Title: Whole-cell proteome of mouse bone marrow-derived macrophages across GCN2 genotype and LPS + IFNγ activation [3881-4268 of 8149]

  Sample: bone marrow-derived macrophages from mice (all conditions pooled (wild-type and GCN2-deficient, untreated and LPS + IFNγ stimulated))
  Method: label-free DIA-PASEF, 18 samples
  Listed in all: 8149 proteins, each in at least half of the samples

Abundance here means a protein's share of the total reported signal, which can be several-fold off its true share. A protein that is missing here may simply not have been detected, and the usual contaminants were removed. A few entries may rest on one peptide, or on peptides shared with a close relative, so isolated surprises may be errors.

gene	abundance (ppm)	detected_in
Kifc1	26	18/18
Krr1	26	18/18
Wdhd1	26	18/18
Gfm2	26	18/18
Dnajb6	26	18/18
Coq8b	26	18/18
Kctd12b	26	18/18
Ankrd13a	26	18/18
Psme4	26	18/18
Smad4	26	18/18
Csnk1g3	25	18/18
Ptges2	25	18/18
Ctsl	25	18/18
Aldh1a7/Aldh1a1	25	16/18
Pikfyve	25	18/18
Slc6a12	25	18/18
Bmp2k	25	18/18
Map2k3	25	18/18
Gmpr	25	18/18
Ythdf1	25	18/18
Ssh3	25	18/18
Map3k2	25	18/18
Mfsd5	25	18/18
Hsdl2	25	18/18
Thoc6	25	18/18
Lig3	25	18/18
Gde1	25	18/18
Ociad1	25	18/18
Clcn5	25	18/18
Prkag2	25	18/18
Tbc1d23	25	18/18
Chmp5	25	18/18
Nqo1	25	18/18
Cdk18	25	18/18
Gpld1	25	18/18
Ccdc12	25	18/18
Rab7b	25	18/18
Rrs1	25	18/18
Gdi1	25	18/18
Krtcap2	25	18/18
Rdh14	25	18/18
Rabgap1	25	18/18
Zswim8	25	18/18
Polr1d	25	18/18
Wls	25	18/18
Naa20	25	18/18
Alg2	25	18/18
Cpn1	25	18/18
Eml3	25	18/18
Cenpk	25	17/18
Slirp	25	18/18
Exoc6	25	18/18
Nle1	25	18/18
Parg	25	18/18
Acbd5	25	18/18
Ppp4r3b	25	18/18
Slc11a2	25	18/18
Vkorc1l1	25	18/18
Ikzf1	25	18/18
Ephb2/Epha7	25	18/18
Fbxo22	25	18/18
Abcg1	25	18/18
Yipf6	25	18/18
Cops7b	25	18/18
Aldh7a1	25	18/18
Rfc1	25	18/18
Ntpcr	25	18/18
Aftph	25	18/18
Pik3c2a	25	18/18
Rbck1	25	18/18
Dpp8	25	18/18
Cask	25	18/18
Il1a	25	13/18
Thoc5	25	18/18
Nt5dc1	25	18/18
Tmem68	25	18/18
Derl2	25	18/18
Xpo5	25	18/18
Notch2	25	18/18
Tex10	25	18/18
Jagn1	25	18/18
Ncbp3	25	18/18
Lemd3	25	18/18
Nelfcd	25	18/18
Trip13	25	18/18
Rimbp3	25	14/18
Mrpl28	25	18/18
Secisbp2l	25	18/18
Atp11a	25	18/18
Zfyve16	25	18/18
Mrpl53	25	18/18
Mlst8	25	18/18
Ints2	25	18/18
Ikbke	25	18/18
Psen1	25	18/18
Antxr2	25	18/18
Eci1	25	18/18
Kif3c	25	18/18
Cbx1	24	18/18
Bag3	24	18/18
Rps6kc1	24	18/18
Eps8	24	18/18
Nudcd1	24	18/18
Atl2	24	18/18
Mrps31	24	18/18
Ms4a4c	24	15/18
Serpine1	24	18/18
Actr10	24	18/18
Elovl5	24	18/18
Aamp	24	18/18
Elac2	24	18/18
Ldah	24	18/18
Znf622	24	18/18
Ncaph	24	18/18
Rin2	24	18/18
Pcolce	24	18/18
Hscb	24	18/18
Esyt2	24	18/18
Hbs1l	24	18/18
Tmem160	24	18/18
Fmr1	24	18/18
Grk6	24	18/18
Slc4a1ap	24	18/18
Stx2	24	18/18
Morf4l1	24	18/18
Cnot7	24	18/18
Haus5	24	18/18
Kif3a	24	18/18
Fads1	24	18/18
Pmvk	24	18/18
Ppfibp1	24	18/18
Cnnm3	24	18/18
Ap1s3	24	18/18
Usp10	24	18/18
Bcl2l13	24	18/18
Fahd1	24	18/18
Metap1d	24	18/18
Pafah2	24	18/18
Emc10	24	18/18
Chd8	24	18/18
Sec24a	24	18/18
Ccdc134	24	18/18
Tmem106b	24	18/18
Rrp1	24	18/18
Brd4	24	18/18
Rreb1	24	18/18
Glt8d1	24	18/18
Ints1	24	18/18
Fuom	24	18/18
Vsir	24	18/18
Il18rap	24	18/18
Crlf2	24	18/18
Tsc1	24	18/18
Slfn2	24	18/18
Wiz	24	18/18
Hps6	24	18/18
Sema4d	24	18/18
Timm8b	24	18/18
Mrps28	24	18/18
Hars2	24	18/18
Dgkz	24	18/18
Atpaf1	24	18/18
Smpd4	24	18/18
Fgd4	24	18/18
Zc3h18	24	18/18
Ubap2	24	18/18
Sos1	24	18/18
Mpst	24	18/18
Agpat5	24	18/18
Sbf1	24	18/18
Patl1	24	18/18
Skic2	24	18/18
Dph1	24	18/18
Tkfc	24	18/18
Bnip3	24	18/18
Rnf214	24	18/18
Reps2	24	18/18
Dctn5	24	18/18
Nifk	24	18/18
Ppp1r2	24	18/18
Plscr3	24	18/18
Polr3h	23	18/18
Runx1	23	18/18
Bri3bp	23	18/18
Ddx54	23	18/18
Timm29	23	18/18
Afg3l1	23	18/18
Agap3	23	18/18
Pak1ip1	23	18/18
Acot11	23	18/18
Mrps24	23	18/18
Tatdn1	23	18/18
Ndufaf3	23	18/18
Plxnc1	23	18/18
Auh	23	18/18
Mrps26	23	18/18
Prkx	23	18/18
Flot2	23	18/18
Slc30a1	23	18/18
Smim20	23	18/18
Vps33b	23	18/18
Tab2	23	18/18
Parn	23	18/18
Gcat	23	18/18
Tmbim6	23	18/18
Cip2a	23	18/18
Cwc27	23	18/18
Ifngr1	23	14/18
Rab6b	23	15/18
Bacc1	23	18/18
Cln8	23	18/18
Dock5	23	18/18
Ddx24	23	18/18
Tmem38b	23	18/18
Abhd4	23	18/18
Ppil4	23	18/18
Uevld	23	18/18
Atad2b	23	18/18
RtcA	23	18/18
Ubr2	23	18/18
Trim3	23	18/18
Isy1	23	18/18
Homer1	23	18/18
Pet117	23	18/18
Atxn3	23	18/18
Gm20671	23	18/18
Srp19	23	18/18
Fxr2	23	18/18
Prp4k	23	18/18
Exosc7	23	18/18
Mapk9	23	18/18
Micos13	23	18/18
Pwp1	23	18/18
Pold2	23	18/18
Ak1	23	18/18
Anapc2	23	18/18
Zc3h3	23	18/18
Aplp2	23	18/18
Fam241a	23	18/18
Tmed2	23	18/18
Med23	23	18/18
Ctnna1	23	18/18
Ltn1	22	18/18
H2-Q4	22	18/18
Ttl	22	18/18
Pag1	22	18/18
Aim2	22	18/18
Hacd4	22	18/18
Fcgrt	22	18/18
Qrsl1	22	18/18
Il18bp	22	16/18
Higd1a	22	18/18
Crnkl1	22	18/18
Ncoa3	22	18/18
Ints12	22	18/18
Ints3	22	18/18
Mob3a	22	18/18
Lman2l	22	18/18
Usp48	22	18/18
Vhl	22	18/18
Serpinb1a	22	18/18
Adnp	22	18/18
Slc33a1	22	18/18
Tpmt	22	18/18
Mettl1	22	18/18
Pfkfb4	22	18/18
Eefsec	22	18/18
Abca3	22	18/18
Thoc3	22	18/18
Phf3	22	18/18
Trp53rka	22	18/18
Elp5	22	18/18
Dennd5a	22	18/18
Arb2a	22	18/18
Cdk9	22	18/18
Rnaset2a/Rnaset2b	22	18/18
Irf8	22	18/18
Rusf1	22	18/18
Otud6b	22	18/18
Gstk1	22	18/18
Coa7	22	18/18
Rnf25	22	18/18
Sumo2	22	18/18
Sco2	22	18/18
Abcf3	22	18/18
Rbsn	22	18/18
Mrps27	22	18/18
Ptpn2	22	18/18
Atp6v0d2	22	18/18
Ctdsp1	22	18/18
Rps6kb2	22	18/18
Cln3	22	18/18
Pfdn4	22	18/18
Cdkn2aipnl	22	18/18
Ikbkg	22	18/18
Sidt2	22	18/18
Wipi2	22	18/18
Msto1	22	18/18
Pnpla7	22	18/18
Wdr82	22	18/18
Akap8	22	18/18
Irf9	22	18/18
Zng1	22	18/18
Cdc23	22	18/18
Plcl2	22	18/18
Ankle2	22	18/18
Irak2	22	18/18
Cnn2	22	18/18
Golm1	22	18/18
Stx5	22	18/18
Gtpbp2	22	18/18
Ep400	22	18/18
Gatb	22	18/18
Ehhadh	22	18/18
Vps50	22	18/18
Rrp1b	22	18/18
Utp18	22	18/18
Mrpl44	22	18/18
Spice1	22	17/18
Selenot	22	18/18
Anapc4	22	18/18
Derpc	22	18/18
Grcc10	22	18/18
Dus3l	22	18/18
Gtf3c2	21	18/18
Cmtm6	21	18/18
Gtf3c5	21	18/18
Nfyc	21	18/18
Tssc4	21	18/18
Agfg2	21	18/18
Gramd1b	21	18/18
Nbn	21	18/18
Fam89b	21	18/18
Jmjd6	21	18/18
Meak7	21	18/18
Ubr3	21	18/18
Pgghg	21	18/18
Zc3h4	21	18/18
Il16	21	18/18
Calhm6	21	18/18
Spen	21	18/18
Nsmaf	21	18/18
Cand2	21	18/18
Mrtfb	21	18/18
Klc4	21	18/18
Thada	21	18/18
Atp4a	21	18/18
Mtmr12	21	18/18
Gpalpp1	21	18/18
Arl15	21	18/18
Oxa1l	21	18/18
Ccm2	21	18/18
Glipr2	21	18/18
Q3TQI7	21	18/18
Raf1	21	18/18
Rsf1	21	18/18
Rfx6	21	18/18
Htatsf1	21	18/18
Ear2	21	18/18
Rnf7	21	18/18
Akap13	21	18/18
Araf	21	18/18
Brd9	21	18/18
Kansl1	21	18/18
Cenpi	21	18/18
Ddhd2	21	18/18
Pter	21	18/18
Pex11b	21	18/18
Gne	21	18/18
Stau1	21	18/18
Elf1	21	18/18
Phax	21	18/18
Rdh10	21	18/18
Use1	21	18/18
Vmn1r54	21	18/18
Brat1	21	18/18
Nlrp3	21	18/18
Serpinb9b	21	18/18
Skic3	21	18/18
Nmt2	21	18/18
Nckipsd	21	18/18
Ppie	21	18/18
Mast3	21	18/18
Slc38a10	21	18/18
Tubgcp2	21	18/18
Rps15	21	18/18
Prkab1	21	18/18
Abcc4	21	18/18